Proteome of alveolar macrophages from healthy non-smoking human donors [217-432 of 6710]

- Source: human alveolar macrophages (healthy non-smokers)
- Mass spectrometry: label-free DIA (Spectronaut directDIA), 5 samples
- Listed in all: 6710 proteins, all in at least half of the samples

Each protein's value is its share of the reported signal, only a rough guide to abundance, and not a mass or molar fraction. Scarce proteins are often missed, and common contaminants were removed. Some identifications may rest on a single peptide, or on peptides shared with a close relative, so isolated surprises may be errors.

rank,symbol,protein_id,protein_name,abundance (ppm)
217,SCARB2,Q14108,Lysosome membrane protein 2,660
218,MYL6,P60660,Myosin light polypeptide 6,660
219,PTPN6,P29350,Tyrosine-protein phosphatase non-receptor type 6,650
220,YWHAZ,P63104,14-3-3 protein zeta/delta,650
221,PRKCSH,P14314,Glucosidase 2 subunit beta,650
222,HLA-DQA2,P01906,"HLA class II histocompatibility antigen, DQ alpha 2 chain",650
223,EPHX1,P07099,Epoxide hydrolase 1,650
224,H2BC20P/H2BC19P,Q6DN03,Putative histone H2B type 2-C,640
225,LMNB1,P20700,Lamin-B1,640
226,TALDO1,P37837,Transaldolase,640
227,HNRNPC,P07910,Heterogeneous nuclear ribonucleoproteins C1/C2,640
228,LAMP2,P13473,Lysosome-associated membrane glycoprotein 2,630
229,PDIA6,Q15084,Protein disulfide-isomerase A6,630
230,HLA-C,P10321,"HLA class I histocompatibility antigen, C alpha chain",630
231,UGGT1,Q9NYU2,UDP-glucose:glycoprotein glucosyltransferase 1,620
232,DPP7,Q9UHL4,Dipeptidyl peptidase 2,620
233,CTSL,P07711,Procathepsin L,620
234,COX4I1,P13073,"Cytochrome c oxidase subunit 4 isoform 1, mitochondrial",600
235,DLD,P09622,"Dihydrolipoyl dehydrogenase, mitochondrial",600
236,ERP29,P30040,Endoplasmic reticulum resident protein 29,600
237,DHX9,Q08211,ATP-dependent RNA helicase A,600
238,VPS35L,Q7Z3J2,VPS35 endosomal protein-sorting factor-like,590
239,ARF1,P84077,ADP-ribosylation factor 1,590
240,EML4,Q9HC35,Echinoderm microtubule-associated protein-like 4,590
241,ACP5,P13686,Tartrate-resistant acid phosphatase type 5,590
242,CYBB,P04839,NADPH oxidase 2,590
243,SFTPA2/SFTPA1,Q8IWL1,Pulmonary surfactant-associated protein A2,580
244,HSD17B10,Q99714,3-hydroxyacyl-CoA dehydrogenase type-2,580
245,FTL,P02792,Ferritin light chain,580
246,ALDH1A1,P00352,Aldehyde dehydrogenase 1A1,580
247,ACOT1,Q86TX2,Acyl-coenzyme A thioesterase 1,580
248,GPX1,P07203,Glutathione peroxidase 1,580
249,GDI2,P50395,Rab GDP dissociation inhibitor beta,580
250,RMDN3,Q96TC7,Regulator of microtubule dynamics protein 3,570
251,GNAI2,P04899,Guanine nucleotide-binding protein G(i) subunit alpha-2,570
252,APOBR,Q0VD83,Apolipoprotein B receptor,560
253,RAB14,P61106,Ras-related protein Rab-14,560
254,CNDP2,Q96KP4,Cytosolic non-specific dipeptidase,560
255,CYB5R1,Q9UHQ9,NADH-cytochrome b5 reductase 1,560
256,LMAN2,Q12907,Vesicular integral-membrane protein VIP36,560
257,MYL9,P24844,Myosin regulatory light polypeptide 9,560
258,ARL8B,Q9NVJ2,ADP-ribosylation factor-like protein 8B,560
259,ATP5PO,P48047,"ATP synthase peripheral stalk subunit OSCP, mitochondrial",560
260,ATP5PD,O75947,"ATP synthase peripheral stalk subunit d, mitochondrial",550
261,RNH1,P13489,Ribonuclease inhibitor,550
262,IARS2,Q9NSE4,"Isoleucine--tRNA ligase, mitochondrial",550
263,LAP3,P28838,Cytosol aminopeptidase,550
264,ERP44,Q9BS26,Endoplasmic reticulum resident protein 44,550
265,SCCPDH,Q8NBX0,Saccharopine dehydrogenase-like oxidoreductase,550
266,FN1,P02751,Fibronectin,540
267,S100A6,P06703,Protein S100-A6,540
268,TUBB3,Q13509,Tubulin beta-3 chain,540
269,ETHE1,O95571,"Persulfide dioxygenase ETHE1, mitochondrial",540
270,VASP,P50552,Vasodilator-stimulated phosphoprotein,530
271,LDHA,P00338,L-lactate dehydrogenase A chain,530
272,MDH1,P40925,"Malate dehydrogenase, cytoplasmic",530
273,AK2,P54819,"Adenylate kinase 2, mitochondrial",530
274,COPA,P53621,Coatomer subunit alpha,520
275,NME2,P22392,Nucleoside diphosphate kinase B,520
276,HNRNPA3,P51991,Heterogeneous nuclear ribonucleoprotein A3,520
277,LDHB,P07195,L-lactate dehydrogenase B chain,520
278,NPM1,P06748,Nucleophosmin,520
279,RNF213,Q63HN8,E3 ubiquitin-protein ligase RNF213,520
280,IDH2,P48735,"Isocitrate dehydrogenase [NADP], mitochondrial",520
281,DNM2,P50570,Dynamin-2,510
282,GOT2,P00505,"Aspartate aminotransferase, mitochondrial",510
283,SEPTIN9,Q9UHD8,Septin-9,510
284,NCL,P19338,Nucleolin,510
285,MYO1F,O00160,Unconventional myosin-If,510
286,GSTP1,P09211,Glutathione S-transferase P,500
287,LSP1,P33241,Lymphocyte-specific protein 1,500
288,H3-7,Q5TEC6,Histone H3-7,500
289,ACSL1,P33121,Long-chain-fatty-acid--CoA ligase 1,500
290,HADH,Q16836,"Hydroxyacyl-coenzyme A dehydrogenase, mitochondrial",490
291,XRCC5,P13010,X-ray repair cross-complementing protein 5,490
292,UQCRC1,P31930,"Cytochrome b-c1 complex subunit 1, mitochondrial",490
293,LRPPRC,P42704,"Leucine-rich PPR motif-containing protein, mitochondrial",490
294,ETFB,P38117,Electron transfer flavoprotein subunit beta,490
295,CAPN1,P07384,Calpain-1 catalytic subunit,490
296,IQGAP2,Q13576,Ras GTPase-activating-like protein IQGAP2,490
297,ARPC4,P59998,Actin-related protein 2/3 complex subunit 4,490
298,SLC25A11,Q02978,Mitochondrial 2-oxoglutarate/malate carrier protein,490
299,HNRNPA1,P09651,Heterogeneous nuclear ribonucleoprotein A1,490
300,PSME1,Q06323,Proteasome activator complex subunit 1,480
301,AP1B1,Q10567,AP-1 complex subunit beta-1,480
302,GLIPR2,Q9H4G4,Golgi-associated plant pathogenesis-related protein 1,480
303,WARS1,P23381,"Tryptophan--tRNA ligase, cytoplasmic",480
304,LMNB2,Q03252,Lamin-B2,470
305,SLC25A6,P12236,ADP/ATP translocase 3,470
306,SND1,Q7KZF4,Staphylococcal nuclease domain-containing protein 1,470
307,ETFA,P13804,"Electron transfer flavoprotein subunit alpha, mitochondrial",470
308,HBG1,P69891,Hemoglobin subunit gamma-1,470
309,ME2,P23368,"NAD-dependent malic enzyme, mitochondrial",460
310,CTSZ,Q9UBR2,Cathepsin Z,460
311,VPS35,Q96QK1,Vacuolar protein sorting-associated protein 35,460
312,LASP1,Q14847,LIM and SH3 domain protein 1,460
313,CD68,P34810,Macrosialin,460
314,RPL7,P18124,Large ribosomal subunit protein uL30,460
315,ATL3,Q6DD88,Atlastin-3,450
316,RAB5A,P20339,Ras-related protein Rab-5A,450
317,CSTB,P04080,Cystatin-B,450
318,GPI,P06744,Glucose-6-phosphate isomerase,450
319,RPLP0,P05388,Large ribosomal subunit protein uL10,440
320,XRCC6,P12956,X-ray repair cross-complementing protein 6,440
321,TYMP,P19971,Thymidine phosphorylase,440
322,GUSB,P08236,Beta-glucuronidase,440
323,CAPZA1,P52907,F-actin-capping protein subunit alpha-1,440
324,VDAC3,Q9Y277,Non-selective voltage-gated ion channel VDAC3,440
325,SYNCRIP,O60506,Heterogeneous nuclear ribonucleoprotein Q,440
326,EIF4A1,P60842,Eukaryotic initiation factor 4A-I,440
327,UQCRC2,P22695,"Cytochrome b-c1 complex subunit 2, mitochondrial",440
328,RPL3,P39023,Large ribosomal subunit protein uL3,430
329,KRT8,P05787,"Keratin, type II cytoskeletal 8",430
330,LIPA,P38571,Lysosomal acid lipase/cholesteryl ester hydrolase,430
331,GSTO1,P78417,Glutathione S-transferase omega-1,430
332,EFHD2,Q96C19,EF-hand domain-containing protein D2,430
333,ATP6V1E1,P36543,V-type proton ATPase subunit E 1,430
334,TRAPPC12,Q8WVT3,Trafficking protein particle complex subunit 12,430
335,RAB2A,P61019,Ras-related protein Rab-2A,420
336,ALDH3A2,P51648,Aldehyde dehydrogenase family 3 member A2,420
337,RPS2,P15880,Small ribosomal subunit protein uS5,420
338,ANXA11,P50995,Annexin A11,420
339,FERMT3,Q86UX7,Fermitin family homolog 3,420
340,SERPINA3,P01011,Alpha-1-antichymotrypsin,420
341,NIN,Q8N4C6,Ninein,410
342,ACOT9,Q9Y305,"Acyl-coenzyme A thioesterase 9, mitochondrial",410
343,DLST,P36957,"Dihydrolipoyllysine-residue succinyltransferase component of 2-oxoglutarate dehydrogenase complex, mitochondrial",410
344,ENO3,P13929,Beta-enolase,410
345,PTPRC,P08575,Receptor-type tyrosine-protein phosphatase C,410
346,SLC27A3,Q5K4L6,Long-chain fatty acid transport protein 3,410
347,RPS3A,P61247,Small ribosomal subunit protein eS1,410
348,TRAP1,Q12931,"Heat shock protein 75 kDa, mitochondrial",410
349,ECHS1,P30084,"Enoyl-CoA hydratase, mitochondrial",410
350,PABPC1,P11940,Polyadenylate-binding protein 1,410
351,GNB2,P62879,Guanine nucleotide-binding protein G(I)/G(S)/G(T) subunit beta-2,400
352,VPS29,Q9UBQ0,Vacuolar protein sorting-associated protein 29,400
353,AHSG,P02765,Alpha-2-HS-glycoprotein,400
354,PNPLA6,Q8IY17,Patatin-like phospholipase domain-containing protein 6,400
355,CDC42,P60953,Cell division control protein 42 homolog,400
356,NONO,Q15233,Non-POU domain-containing octamer-binding protein,390
357,ATP6V0A1,Q93050,V-type proton ATPase 116 kDa subunit a 1,390
358,VPS13C,Q709C8,Intermembrane lipid transfer protein VPS13C,390
359,MOGS,Q13724,Mannosyl-oligosaccharide glucosidase,390
360,DOCK2,Q92608,Dedicator of cytokinesis protein 2,390
361,RAC1,P63000,Ras-related C3 botulinum toxin substrate 1,390
362,FH,P07954,"Fumarate hydratase, mitochondrial",390
363,ARHGDIB,P52566,Rho GDP-dissociation inhibitor 2,390
364,RPL6,Q02878,Large ribosomal subunit protein eL6,390
365,S100A8,P05109,Protein S100-A8,390
366,ZYX,Q15942,Zyxin,390
367,PARK7,Q99497,Parkinson disease protein 7,390
368,PTBP1,P26599,Polypyrimidine tract-binding protein 1,390
369,S100A9,P06702,Protein S100-A9,380
370,RPSA,P08865,Small ribosomal subunit protein uS2,380
371,SFPQ,P23246,"Splicing factor, proline- and glutamine-rich",380
372,RACK1,P63244,Small ribosomal subunit protein RACK1,380
373,UBA1,P22314,Ubiquitin-like modifier-activating enzyme 1,380
374,CLIC1,O00299,Chloride intracellular channel protein 1,380
375,ILF3,Q12906,Interleukin enhancer-binding factor 3,380
376,RPS18,P62269,Small ribosomal subunit protein uS13,380
377,ANXA4,P09525,Annexin A4,380
378,FABP5,Q01469,Fatty acid-binding protein 5,380
379,EEF1G,P26641,Elongation factor 1-gamma,370
380,ATP5PB,P24539,"ATP synthase peripheral stalk subunit b, mitochondrial",370
381,RPS8,P62241,Small ribosomal subunit protein eS8,370
382,SPPL2A,Q8TCT8,Signal peptide peptidase-like 2A,370
383,LGALS3BP,Q08380,Galectin-3-binding protein,370
384,DDX5,P17844,Probable ATP-dependent RNA helicase DDX5,370
385,CD44,P16070,CD44 antigen,370
386,HNRNPUL2,Q1KMD3,Heterogeneous nuclear ribonucleoprotein U-like protein 2,370
387,HK3,P52790,Hexokinase-3,370
388,ATP5MG,O75964,"ATP synthase F(0) complex subunit g, mitochondrial",370
389,RPS13,P62277,Small ribosomal subunit protein uS15,370
390,SLC25A20,O43772,Mitochondrial carnitine/acylcarnitine carrier protein,360
391,HP1BP3,Q5SSJ5,Heterochromatin protein 1-binding protein 3,360
392,IGHG1,P01857,Immunoglobulin heavy constant gamma 1,350
393,RPS4X,P62701,"Small ribosomal subunit protein eS4, X isoform",350
394,YWHAE,P62258,14-3-3 protein epsilon,350
395,DDB1,Q16531,DNA damage-binding protein 1,350
396,PDHA1,P08559,"Pyruvate dehydrogenase E1 component subunit alpha, somatic form, mitochondrial",350
397,ANKFY1,Q9P2R3,Rabankyrin-5,350
398,RPL7A,P62424,Large ribosomal subunit protein eL8,350
399,PPT1,P50897,Palmitoyl-protein thioesterase 1,350
400,RPS9,P46781,Small ribosomal subunit protein uS4,340
401,MYO1G,B0I1T2,Unconventional myosin-Ig,340
402,AKR1A1,P14550,Aldo-keto reductase family 1 member A1,340
403,EMC1,Q8N766,ER membrane protein complex subunit 1,340
404,NCF2,P19878,Neutrophil cytosol factor 2,340
405,PLOD3,O60568,Multifunctional procollagen lysine hydroxylase and glycosyltransferase LH3,340
406,STXBP2,Q15833,Syntaxin-binding protein 2,340
407,NAMPT,P43490,Nicotinamide phosphoribosyltransferase,340
408,STOM,P27105,Stomatin,340
409,HLA-DPA1,P20036,"HLA class II histocompatibility antigen, DP alpha 1 chain",340
410,HLA-DPB1,P04440,"HLA class II histocompatibility antigen, DP beta 1 chain",330
411,RPS16,P62249,Small ribosomal subunit protein uS9,330
412,MAP4,P27816,Microtubule-associated protein 4,330
413,FLII,Q13045,Protein flightless-1 homolog,330
414,SEPTIN7,Q16181,Septin-7,330
415,SNRNP200,O75643,U5 small nuclear ribonucleoprotein 200 kDa helicase,330
416,HNRNPL,P14866,Heterogeneous nuclear ribonucleoprotein L,330
417,AP2A1,O95782,AP-2 complex subunit alpha-1,330
418,LMAN1,P49257,Protein ERGIC-53,330
419,HYOU1,Q9Y4L1,Hypoxia up-regulated protein 1,330
420,OPA1,O60313,"Dynamin-like GTPase OPA1, mitochondrial",330
421,RAB10,P61026,Ras-related protein Rab-10,330
422,PRDX6,P30041,Peroxiredoxin-6,320
423,PPA2,Q9H2U2,"Inorganic pyrophosphatase 2, mitochondrial",320
424,AGPS,O00116,"Alkyldihydroxyacetonephosphate synthase, peroxisomal",320
425,DHRS7,Q9Y394,Dehydrogenase/reductase SDR family member 7,320
426,NOMO2,Q5JPE7,BOS complex subunit NOMO2,320
427,HMOX1,P09601,Heme oxygenase 1,320
428,AKR1B1,P15121,Aldo-keto reductase family 1 member B1,320
429,SUCLG2,Q96I99,"Succinate--CoA ligase [GDP-forming] subunit beta, mitochondrial",320
430,RPS7,P62081,Small ribosomal subunit protein eS7,320
431,SCPEP1,Q9HB40,Retinoid-inducible serine carboxypeptidase,320
432,CORO1B,Q9BR76,Coronin-1B,320